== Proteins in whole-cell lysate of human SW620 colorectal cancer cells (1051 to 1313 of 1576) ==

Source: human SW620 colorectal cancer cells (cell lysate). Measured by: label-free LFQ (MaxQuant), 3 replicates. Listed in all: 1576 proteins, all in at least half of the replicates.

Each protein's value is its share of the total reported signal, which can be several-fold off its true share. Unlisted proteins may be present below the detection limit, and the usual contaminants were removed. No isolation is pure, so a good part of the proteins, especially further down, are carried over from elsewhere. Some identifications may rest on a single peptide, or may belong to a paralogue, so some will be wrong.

DNA-directed RNA polymerase subunit beta (EC 2.7.7.6) (POLR2B): 62 ppm; MOB kinase activator 1A (MOB1A): 62 ppm; Calcium-binding protein 39 (CAB39): 61 ppm, known location: cytoplasm; Cholesin (C7orf50): 61 ppm; Craniofacial development protein 1 (CFDP1): 61 ppm, known location: chromosome and centromere; Structural maintenance of chromosomes protein (SMC4): 61 ppm; histidine--tRNA ligase (HARS): 61 ppm; Arylacetamide deacetylase-like 1 (Neutral cholesterol ester hydrolase 1) (NCEH1): 61 ppm; Myristoylated alanine-rich C-kinase substrate (MARCKS): 61 ppm, known location: cell membrane and cytoplasm; MICOS complex subunit (CHCHD3): 61 ppm; Rho-associated protein kinase 2 (ROCK2): 61 ppm, known location: cytoplasm and cell membrane; Vesicular integral-membrane protein VIP36 (LMAN2): 61 ppm; Eukaryotic initiation factor 4A-II (EIF4A2): 61 ppm; Glycylpeptide N-tetradecanoyltransferase 1 (NMT1): 61 ppm, known location: cytoplasm and cytosol; Replication protein A 32 kDa subunit (RPA2): 61 ppm, known location: nucleus and pml body; UMP-CMP kinase (CMPK1): 60 ppm, known location: nucleus and cytoplasm; Protein BUD31 homolog (BUD31): 60 ppm, known location: nucleus; Bifunctional coenzyme A synthase (COASY): 60 ppm, known location: cytoplasm and mitochondrion; Calcium load-activated calcium channel (Transmembrane and coiled-coil domains 1, isoform CRA_c) (TMCO1): 60 ppm; Hsp70-binding protein 1 (HSPBP1): 60 ppm; Signal peptidase complex catalytic subunit SEC11 (EC 3.4.21.89) (SEC11A): 60 ppm; Pyruvate dehydrogenase E1 component subunit alpha, somatic form, mitochondrial (PDHA1): 59 ppm, known location: mitochondrion; Proteasome assembly chaperone 1 (PSMG1): 59 ppm, known location: cytoplasm and endoplasmic reticulum; OCIA domain-containing protein 2 (OCIAD2): 59 ppm, known location: endosome and mitochondrion; Poly(A) polymerase alpha (PAPOLA): 59 ppm; Pyridoxal phosphate homeostasis protein (PLPBP): 59 ppm.
H/ACA ribonucleoprotein complex subunit 1 (GAR1): 59 ppm, known location: nucleus and nucleolus; Replication factor C subunit 4 (RFC4): 59 ppm, known location: nucleus; Probable ATP-dependent RNA helicase DDX46 (DDX46): 58 ppm, known location: nucleus and cajal body; COP9 signalosome complex subunit 6 (COPS6): 58 ppm; Junction plakoglobin (JUP): 58 ppm, known location: cell junction and adherens junction; WD40 repeat-containing protein SMU1 (SMU1): 58 ppm, known location: cytoplasm and nucleus; Solute carrier family 12 member 2 (SLC12A2): 58 ppm, known location: basolateral cell membrane; Casein kinase II subunit alpha' (CSNK2A2): 58 ppm, known location: nucleus and cytoplasm; Cytoplasmic aconitate hydratase (ACO1): 58 ppm, known location: cytoplasm and cytosol; AP-1 complex subunit mu-1 (AP1M1): 58 ppm, known location: Golgi and cytoplasmic vesicle; Transducin beta-like protein 3 (TBL3): 57 ppm; Ribosome maturation protein SBDS (SBDS): 57 ppm, known location: cytoplasm and nucleus; NADH dehydrogenase [ubiquinone] 1 beta subcomplex subunit 9 (NDUFB9): 57 ppm; Thioredoxin-like protein 1 (TXNL1): 57 ppm, known location: cytoplasm and nucleus; U6 snRNA-associated Sm-like protein LSm4 (LSM4): 57 ppm; Endothelial differentiation-related factor 1 (EDF1): 56 ppm, known location: cytoplasm and nucleus; COP9 signalosome complex subunit 3 (COPS3): 56 ppm, known location: cytoplasm and nucleus; Protein diaphanous homolog 1 (DIAPH1): 56 ppm; Phytanoyl-CoA hydroxylase-interacting protein-like (PHYHIPL): 55 ppm; Peptidylprolyl isomerase (EC 5.2.1.8) (FKBP11): 55 ppm; SH3 domain-binding glutamic acid-rich-like protein 3 (SH3BGRL3): 55 ppm, known location: cytoplasm and cytosol; Serine/threonine-protein phosphatase 6 catalytic subunit (PPP6C): 55 ppm, known location: mitochondrion and cytoplasm; THO complex subunit 2 (THOC2): 55 ppm, known location: nucleus and cytoplasm; HEAT repeat-containing protein 1 (HEATR1): 55 ppm; Epidermal growth factor receptor kinase substrate 8-like protein 3 (EPS8L3): 55 ppm, known location: cytoplasm; Splicing factor 3B subunit 6 (SF3B6): 55 ppm, known location: nucleus.
ATPase GET3 (GET3): 54 ppm, known location: cytoplasm and endoplasmic reticulum; 3-beta-hydroxysteroid-Delta(8),Delta(7)-isomerase (EBP): 54 ppm, known location: endoplasmic reticulum and nucleus; Large proline-rich protein BAG6 (BAG6): 54 ppm; Polyglutamine-binding protein 1 (PQBP1): 54 ppm, known location: nucleus and cytoplasmic granule; DNA polymerase (EC 2.7.7.7) (POLD1): 54 ppm; Protein 4.1 (EPB41): 54 ppm, known location: cytoplasm and cytoskeleton; Adipocyte plasma membrane-associated protein (APMAP): 54 ppm, known location: membrane; Hexokinase-2 (HK2): 54 ppm; 60S ribosome subunit biogenesis protein NIP7 homolog (NIP7): 54 ppm, known location: nucleus and nucleolus; Programmed cell death protein 5 (PDCD5): 53 ppm; Pyridoxine-5'-phosphate oxidase (PNPO): 53 ppm; Small glutamine-rich tetratricopeptide repeat-containing protein alpha (SGTA): 53 ppm, known location: cytoplasm and nucleus; Serine/arginine repetitive matrix protein 2 (SRRM2): 53 ppm, known location: nucleus; Gamma-glutamyl hydrolase (GGH): 53 ppm, known location: secreted and extracellular space; Ester hydrolase C11orf54 (C11orf54): 53 ppm; Transcription elongation factor A protein 1 (TCEA1): 52 ppm, known location: nucleus; Diablo IAP-binding mitochondrial protein (DIABLO): 52 ppm, known location: mitochondrion and cytoplasm; Serine/threonine-protein phosphatase 2A activator (EC 5.2.1.8) (Phosphotyrosyl phosphatase activator) (PTPA): 52 ppm; Pre-rRNA-processing protein TSR1 homolog (TSR1): 52 ppm, known location: nucleus and nucleolus; Serine/threonine-protein phosphatase CPPED1 (CPPED1): 52 ppm, known location: cytoplasm; Amidophosphoribosyltransferase (PPAT): 52 ppm; cAMP-dependent protein kinase catalytic subunit alpha (PRKACA): 51 ppm, known location: cytoplasm and cell membrane; Protein VAC14 homolog (VAC14): 51 ppm, known location: endosome membrane and microsome membrane; NADH dehydrogenase [ubiquinone] 1 alpha subcomplex subunit 9, mitochondrial (NDUFA9): 51 ppm, known location: mitochondrion; COP9 signalosome complex subunit 5 (COPS5): 51 ppm, known location: cytoplasm and cytosol; Peptidyl-prolyl cis-trans isomerase (PPIase) (EC 5.2.1.8) (PPIH): 51 ppm.
Methylthioribose-1-phosphate isomerase (MRI1): 51 ppm, known location: nucleus and cytoplasm; Eukaryotic translation initiation factor 2A (EIF2A): 51 ppm; Diphosphoinositol polyphosphate phosphohydrolase 2 (NUDT4): 51 ppm, known location: cytoplasm; Sorcin (SRI): 51 ppm; Succinate--CoA ligase [ADP-forming] subunit beta, mitochondrial (SUCLA2): 51 ppm, known location: mitochondrion; Peptidyl-prolyl cis-trans isomerase D (PPID): 51 ppm, known location: cytoplasm and nucleus; Chromosome 11 open reading frame 58 (C11orf58): 50 ppm; La-related protein 1 (LARP1): 50 ppm, known location: cytoplasm and cytoplasmic granule; Wolframin (WFS1): 50 ppm, known location: endoplasmic reticulum and cytoplasmic vesicle; DBIRD complex subunit ZNF326 (ZNF326): 50 ppm, known location: nucleus; Actin-related protein 2/3 complex subunit 5-like protein (ARPC5L): 50 ppm, known location: cytoplasm and cytoskeleton; Adenylate kinase isoenzyme 1 (AK1): 50 ppm; BAG family molecular chaperone regulator 2 (BAG2): 50 ppm; Eukaryotic translation initiation factor 5 (EIF5): 50 ppm, known location: cytoplasm; Acidic fibroblast growth factor intracellular-binding protein (FIBP): 49 ppm, known location: nucleus and endomembrane system; Ribosome biogenesis protein WDR12 (WDR12): 49 ppm, known location: nucleus and nucleolus; Ubiquitin carboxyl-terminal hydrolase 39 (USP39): 49 ppm, known location: nucleus; Casein kinase I isoform alpha (CSNK1A1): 49 ppm, detected in 2 of 3, known location: cytoplasm and cytoskeleton; NADH dehydrogenase [ubiquinone] 1 alpha subcomplex assembly factor 2 (NDUFAF2): 49 ppm, known location: mitochondrion; Synaptogyrin-2 (SYNGR2): 49 ppm, known location: cytoplasmic vesicle membrane and cytoplasmic vesicle; Dipeptidyl peptidase 1 (CTSC): 49 ppm, known location: lysosome; Rho-related GTP-binding protein RhoG (RHOG): 49 ppm, known location: cell membrane; Protein phosphatase methylesterase 1 (PPME1): 48 ppm; SNRPG protein (Small nuclear ribonucleoprotein G) (SNRPG): 48 ppm, detected in 2 of 3; Uncharacterized protein (LOC102724023): 48 ppm, detected in 2 of 3; Serine/threonine-protein phosphatase PP1-beta catalytic subunit (PPP1CB): 48 ppm, known location: cytoplasm and nucleus.
Mitochondrial-processing peptidase subunit alpha (PMPCA): 48 ppm, known location: mitochondrion; Copine-3 (CPNE3): 48 ppm, known location: nucleus and cytoplasm; Serine/threonine-protein kinase OSR1 (OXSR1): 48 ppm, known location: cytoplasm; Developmentally-regulated GTP-binding protein 1 (DRG1): 48 ppm, known location: nucleus and cytoplasm; 3-ketoacyl-CoA thiolase, mitochondrial (ACAA2): 47 ppm, known location: mitochondrion; Dolichol-phosphate mannosyltransferase subunit 1 (Dolichyl-phosphate mannosyltransferase polypeptide 1 catalytic subunit isoform 2) (DPM1): 47 ppm; ATP-binding cassette sub-family F member 1 (ABCF1): 47 ppm, known location: cytoplasm and nucleus; U6 snRNA-associated Sm-like protein LSm8 (LSM8): 47 ppm, known location: nucleus; Host cell factor 1 (HCFC1): 47 ppm, detected in 2 of 3; Importin-11 (IPO11): 47 ppm; RNA-binding protein Musashi homolog 2 (cDNA FLJ56904, highly similar to RNA-binding protein Musashi homolog 2) (MSI2): 47 ppm; Exportin-T (XPOT): 47 ppm, known location: nucleus and cytoplasm; Exportin-5 (XPO5): 46 ppm, known location: nucleus and cytoplasm; Dynactin subunit 1 (DCTN1): 46 ppm, detected in 2 of 3; Survival motor neuron protein (cDNA FLJ60754, moderately similar to Survival motor neuron protein) (SMN2): 46 ppm; 2'-deoxynucleoside 5'-phosphate N-hydrolase 1 (DNPH1): 46 ppm; Rho GTPase-activating protein 18 (ARHGAP18): 46 ppm, known location: cytoplasm; Protein NipSnap homolog 2 (NIPSNAP2): 46 ppm, detected in 2 of 3, known location: mitochondrion; E3 ubiquitin/ISG15 ligase TRIM25 (TRIM25): 46 ppm, known location: cytoplasm and stress granule; Treacle protein (TCOF1): 46 ppm; AP-2 complex subunit alpha-2 (AP2A2): 46 ppm, known location: cell membrane and membrane; Thymidine kinase (EC 2.7.1.21) (TK1): 46 ppm; Glycine cleavage system H protein, mitochondrial (GCSH): 46 ppm, known location: mitochondrion; Isoleucine--tRNA ligase, mitochondrial (IARS2): 45 ppm, known location: mitochondrion; U6 snRNA-associated Sm-like protein LSm3 (LSM3): 45 ppm, known location: nucleus; Survival of motor neuron-related-splicing factor 30 (SMNDC1): 45 ppm, known location: nucleus and cajal body.
Sec1 family domain-containing protein 1 (SCFD1): 45 ppm, known location: cytoplasm and endoplasmic reticulum; Liprin-beta-1 (PPFIBP1): 45 ppm, known location: cytoplasm and cell cortex; Hydroxyacyl-coenzyme A dehydrogenase, mitochondrial (HADH): 45 ppm; DNA-directed RNA polymerases I, II, and III subunit RPABC3 (POLR2H): 45 ppm; Nucleolar transcription factor 1 (UBTF): 44 ppm; COP9 constitutive photomorphogenic-like protein subunit 4 isoform 2 (COP9 signalosome complex subunit 4) (COPS4): 44 ppm; Thioredoxin reductase 1, cytoplasmic (TXNRD1): 44 ppm; Aldehyde dehydrogenase X, mitochondrial (ALDH1B1): 44 ppm, known location: mitochondrion; Dolichyl-diphosphooligosaccharide--protein glycosyltransferase subunit STT3B (STT3B): 44 ppm, known location: endoplasmic reticulum; Double-strand-break repair protein rad21 homolog (RAD21): 44 ppm, known location: nucleus and chromosome; ATP-dependent 6-phosphofructokinase, muscle type (PFKM): 43 ppm, known location: cytoplasm; E3 ubiquitin-protein ligase UHRF1 (Ubiquitin-like, containing PHD and RING finger domains, 1, isoform CRA_b) (UHRF1): 43 ppm; G-rich sequence factor 1 (GRSF1): 43 ppm; Fragile X mental retardation syndrome-related protein 1 (cDNA FLJ58644, highly similar to Fragile X mental retardation syndrome-related protein 1) (FXR1): 43 ppm, detected in 2 of 3; Macrophage-capping protein (CAPG): 43 ppm, known location: nucleus and cytoplasm; Neurofibromin (NF1): 43 ppm, detected in 2 of 3, known location: nucleus and nucleolus; Oxysterol-binding protein (OSBPL8): 43 ppm; NADH dehydrogenase [ubiquinone] 1 alpha subcomplex subunit 13 (NDUFA13): 43 ppm, known location: mitochondrion and nucleus; Mitochondrial-processing peptidase subunit beta (Peptidase (Mitochondrial processing) beta, isoform CRA_c) (PMPCB): 43 ppm; Cullin-1 (CUL1): 42 ppm; N-alpha-acetyltransferase 15, NatA auxiliary subunit (NAA15): 42 ppm, known location: cytoplasm and nucleus; Ataxin-2-like protein (ATXN2L): 42 ppm, known location: membrane and cytoplasm; Cellular tumor antigen p53 (TP53): 42 ppm, known location: cytoplasm and nucleus; Ribosomal protein uL30-like (RPL7L1): 42 ppm, detected in 2 of 3; Mitochondrial import inner membrane translocase subunit TIM44 (TIMM44): 42 ppm; Glutaredoxin-related protein 5, mitochondrial (GLRX5): 42 ppm, known location: mitochondrion.
Ubiquilin-1 (UBQLN1): 42 ppm, known location: cytoplasm and nucleus; Ribonucleoside-diphosphate reductase subunit M2 (RRM2): 42 ppm, known location: cytoplasm and nucleus; Melanoma-associated antigen D2 (MAGED2): 42 ppm; NADPH--cytochrome P450 reductase (POR): 41 ppm, known location: endoplasmic reticulum; Plakophilin-3 (PKP3): 41 ppm, known location: nucleus and cell junction; Activity-dependent neuroprotector homeobox protein (ADNP): 41 ppm, known location: nucleus and chromosome; GTPase NRas (NRAS): 41 ppm, known location: cell membrane and Golgi; AH receptor-interacting protein (AIP): 41 ppm, known location: cytoplasm; Phosphatidylinositol-binding clathrin assembly protein (PICALM): 41 ppm, known location: cell membrane and membrane; Rho GTPase-activating protein 1 (ARHGAP1): 41 ppm, known location: cytoplasm; Lysosome-associated membrane glycoprotein 1 (LAMP1): 41 ppm, known location: lysosome and endosome membrane; Cyclin-dependent kinase 5 (CDK5): 41 ppm, known location: cytoplasm and nucleus; Cold-inducible RNA-binding protein (CIRBP): 41 ppm; U6 snRNA-associated Sm-like protein LSm2 (LSM2): 40 ppm, detected in 2 of 3, known location: nucleus; Condensin complex subunit 2 (NCAPH): 40 ppm, detected in 2 of 3; Glia maturation factor beta (GMFB): 40 ppm; Uroporphyrinogen decarboxylase (UROD): 40 ppm, known location: cytoplasm and cytosol; Protein PBDC1 (PBDC1): 40 ppm, detected in 2 of 3; PCI domain-containing protein 2 (PCID2): 40 ppm, known location: cytoplasm and nucleus; Leucine-rich repeat flightless-interacting protein 1 (LRRFIP1): 39 ppm, known location: nucleus and cytoplasm; Spliceosome associated factor 3, U4/U6 recycling protein (SART3): 39 ppm, known location: nucleus and nucleoplasm; Ras-related protein Ral-A (RALA): 39 ppm, known location: cell membrane and cleavage furrow; Persulfide dioxygenase ETHE1, mitochondrial (ETHE1): 39 ppm; Microsomal glutathione S-transferase 1 (MGST1): 39 ppm, known location: endoplasmic reticulum and mitochondrion; Ribosomal RNA processing protein 1 homolog B (RRP1B): 39 ppm, known location: nucleus and nucleolus; RNA-binding protein 12 (RBM12): 39 ppm, known location: nucleus.
Adipose-secreted signaling protein (ADISSP): 38 ppm, known location: secreted; Ubiquitin carboxyl-terminal hydrolase 10 (USP10): 38 ppm, known location: cytoplasm and nucleus; RNA-binding protein 25 (RBM25): 38 ppm, known location: nucleus and cytoplasm; Protein phosphatase 1 regulatory subunit 7 (PPP1R7): 38 ppm; Sphingosine-1-phosphate lyase 1 (SGPL1): 38 ppm, known location: endoplasmic reticulum; Replication factor C subunit 5 (RFC5): 38 ppm, known location: nucleus; Exosome complex component RRP43 (EXOSC8): 38 ppm, known location: cytoplasm and nucleus; Creatine kinase B-type (CKB): 38 ppm, known location: cytoplasm and cytosol; Cyclin-dependent kinase 7 (CDK7): 38 ppm, detected in 2 of 3; Protein MEMO1 (MEMO1): 38 ppm; Signal peptidase complex subunit 3 (SPCS3): 38 ppm, known location: endoplasmic reticulum; Protein flightless-1 homolog (FLII): 38 ppm, known location: nucleus and cytoplasm; Metastasis-associated in colon cancer protein 1 (MACC1): 38 ppm, detected in 2 of 3, known location: cytoplasm and nucleus; Probable ATP-dependent RNA helicase DDX27 (DDX27): 38 ppm, detected in 2 of 3, known location: nucleus and nucleolus; Nucleoporin SEH1 (SEH1L): 38 ppm; 5'(3')-deoxyribonucleotidase, cytosolic type (NT5C): 37 ppm, known location: cytoplasm; Putative hydrolase DDAH2 (DDAH2): 37 ppm, known location: cytoplasm and mitochondrion; SR-related and CTD-associated factor 4 (SCAF4): 37 ppm, known location: nucleus; Sorting nexin-3 (SNX3): 37 ppm, known location: early endosome and cytoplasmic vesicle; ATP-dependent RNA helicase DDX39A (DDX39A): 37 ppm, known location: nucleus and cytoplasm; WW domain-binding protein 11 (WBP11): 37 ppm, known location: nucleus and cytoplasm; CTP synthase 2 (CTPS2): 37 ppm; 28S ribosomal protein S29, mitochondrial (DAP3): 37 ppm; N-terminal Xaa-Pro-Lys N-methyltransferase 1 (NTMT1): 37 ppm, known location: nucleus; Transmembrane protein 43 (TMEM43): 37 ppm, known location: endoplasmic reticulum and nucleus; Regulator of microtubule dynamics protein 1 (RMDN1): 36 ppm.
Gamma-glutamylcyclotransferase (GGCT): 36 ppm, detected in 2 of 3; Nuclear pore complex protein Nup160 (NUP160): 36 ppm, detected in 2 of 3; Interferon-inducible double-stranded RNA-dependent protein kinase activator A (PRKRA): 36 ppm, known location: cytoplasm and perinuclear region; Mitochondrial proton/calcium exchanger protein (LETM1): 36 ppm, known location: mitochondrion; Translation initiation factor eIF2B subunit alpha (EIF2B1): 36 ppm, known location: cytoplasm and cytosol; CCR4-NOT transcription complex subunit 1 (CNOT1): 36 ppm, known location: cytoplasm and p-body; Probable ATP-dependent RNA helicase DDX23 (DDX23): 36 ppm, known location: nucleus and chromosome; Histone H1.10 (H1-10): 36 ppm, detected in 2 of 3, known location: nucleus and chromosome; Transforming growth factor-beta-induced protein ig-h3 (TGFBI): 35 ppm, known location: secreted and extracellular space; Serine/threonine-protein phosphatase 2A 55 kDa regulatory subunit B alpha isoform (PPP2R2A): 35 ppm; Ribosomal RNA small subunit methyltransferase NEP1 (EMG1): 35 ppm, known location: nucleus and nucleolus; ATP-dependent RNA helicase DDX50 (DDX50): 35 ppm, known location: nucleus and nucleolus; Proline-, glutamic acid- and leucine-rich protein 1 (PELP1): 35 ppm; Cysteine and glycine-rich protein 2 (CSRP2): 35 ppm; Heterogeneous nuclear ribonucleoprotein H2 (HNRNPH2): 35 ppm, detected in 2 of 3, known location: nucleus and nucleoplasm; Unconventional myosin-Ie (MYO1E): 35 ppm, detected in 2 of 3, known location: cytoplasm and cytoskeleton; Small nuclear ribonucleoprotein F (SNRPF): 35 ppm, detected in 2 of 3, known location: cytoplasm and cytosol; Prostaglandin E synthase 2 (PTGES2): 35 ppm, detected in 2 of 3, known location: Golgi and cytoplasm; Thiol S-methyltransferase TMT1B (TMT1B): 34 ppm, known location: endoplasmic reticulum and lipid droplet; BH3-interacting domain death agonist (BID): 34 ppm, known location: cytoplasm and mitochondrion; Acyl-protein thioesterase 2 (LYPLA2): 34 ppm, known location: cytoplasm; Tight junction protein ZO-1 (TJP1): 34 ppm, detected in 2 of 3; DNA polymerase epsilon subunit 3 (POLE3): 34 ppm, known location: nucleus; Surfeit 4 (Surfeit locus protein 4) (SURF4): 34 ppm; Inositol monophosphatase 1 (IMPA1): 34 ppm, known location: cytoplasm; WD repeat-containing protein 61 (WDR61): 34 ppm, detected in 2 of 3.
Echinoderm microtubule-associated protein-like 4 (EML4): 34 ppm, detected in 2 of 3; Disks large homolog 1 (DLG1): 34 ppm, known location: cell membrane and basolateral cell membrane; DNA dC->dU-editing enzyme APOBEC-3C (APOBEC3C): 34 ppm, known location: nucleus and cytoplasm; Large ribosomal subunit protein uL1m (MRPL1): 34 ppm, known location: mitochondrion; Cleavage stimulation factor subunit 2 (CSTF2): 34 ppm, detected in 2 of 3; NADH dehydrogenase [ubiquinone] flavoprotein 1, mitochondrial (EC 1.6.5.3) (EC 1.6.99.3) (NDUFV1): 34 ppm; Ubiquitin carboxyl-terminal hydrolase 9X (USP9X): 34 ppm, detected in 2 of 3, known location: cytoplasm and cytosol; Fatty acyl-CoA reductase 1 (FAR1): 34 ppm, known location: peroxisome; Synaptic vesicle membrane protein VAT-1 homolog (VAT1): 34 ppm, known location: cytoplasm and mitochondrion; BAR/IMD domain-containing adapter protein 2 (BAIAP2): 34 ppm, known location: cytoplasm and membrane; Transcription factor BTF3 homolog 4 (BTF3L4): 34 ppm, detected in 2 of 3; Translocon-associated protein subunit alpha (SSR1): 34 ppm; Cathepsin B (CTSB): 34 ppm, known location: lysosome and melanosome; Paladin (PALD1): 34 ppm, detected in 2 of 3, known location: cytoplasm and cytosol; Mediator of DNA damage checkpoint protein 1 (MDC1): 34 ppm, known location: nucleus and chromosome; Glycerol-3-phosphate dehydrogenase, mitochondrial (GPD2): 33 ppm, known location: mitochondrion; Ubiquitin recognition factor in ER-associated degradation protein 1 (UFD1): 33 ppm; Tumor susceptibility gene 101 protein (TSG101): 33 ppm, known location: cytoplasm and early endosome membrane; DNA polymerase (EC 2.7.7.7) (POLA1): 33 ppm; Serine/arginine-rich-splicing factor 11 (SRSF11): 33 ppm; 28S ribosomal protein S23, mitochondrial (MRPS23): 33 ppm; WD repeat-containing protein 43 (WDR43): 33 ppm, known location: nucleus and nucleolus; Nuclear pore complex protein Nup98-Nup96 (NUP98): 33 ppm, known location: nucleus and nuclear pore complex; Translation initiation factor eIF-2B subunit delta (EIF2B4): 33 ppm; Ras-related protein Rab-5A (RAB5A): 33 ppm, known location: cell membrane and early endosome membrane; E3 ubiquitin-protein ligase RBX1 (RBX1): 33 ppm, known location: cytoplasm and nucleus.
Ribonucleoprotein PTB-binding 1 (RAVER1): 32 ppm, detected in 2 of 3; Enolase-phosphatase E1 (ENOPH1): 32 ppm, known location: cytoplasm and nucleus; Lysine-specific histone demethylase 1A (KDM1A): 32 ppm, known location: nucleus and chromosome.